## hex-2 – HEXosaminidase in Caenorhabditis elegans

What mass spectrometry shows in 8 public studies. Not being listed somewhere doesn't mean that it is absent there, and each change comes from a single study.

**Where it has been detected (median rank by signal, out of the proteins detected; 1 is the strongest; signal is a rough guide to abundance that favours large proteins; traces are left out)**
- larva — #1500 of 3300 (1 study)
- intestine — #1500 of 2200 (1 study)
- young adult — #2600 of 5200 (2 studies, 1800 to 3400)
- whole body — #3500 of 5100 (3 studies, 3100 to 3500)
- whole animal — #4000 of 6000 (1 study)

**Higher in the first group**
- whole adult C. elegans worms; day 5 vs day 1 of adulthood, wild type: 1.6-fold (n=4)
- whole adult C. elegans worms; day 15 vs day 1 of adulthood, wild type: 1.6-fold (n=4)
- whole adult C. elegans worms; daf-2(e1370) vs wild type, both at day 15 of adulthood: 2.1-fold (n=4)

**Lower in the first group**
- whole adult Caenorhabditis elegans worms fed E. coli HT115; tif-1A RNAi vs control RNAi at adult day 12: 1.7-fold (n=5)

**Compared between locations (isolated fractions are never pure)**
- Caenorhabditis elegans; gonad vs intestine, single-worm tissue: quantified only in intestine, 1 worm (n=6)
- Caenorhabditis elegans; gonad vs intestine, tissue pooled from five worms: quantified only in intestine, 5 worms (n=4)